== I79_008053, Transcriptional repressor p66-beta in Cricetulus griseus ==

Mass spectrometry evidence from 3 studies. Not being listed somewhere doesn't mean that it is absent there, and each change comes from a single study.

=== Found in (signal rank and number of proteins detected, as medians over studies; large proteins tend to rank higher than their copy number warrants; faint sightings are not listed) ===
- CHO-K1GS cells: #1000 of 4700 (1 study)
- CHO-K1 cells: #1500 of 4400 (3 studies, 1000 to 1600)

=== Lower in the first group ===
- non-antibody-producing CHO-K1GS cells grown in shake-flask culture; stationary phase (168 h) vs exponential growth phase (96 h): 2.8-fold (n=4)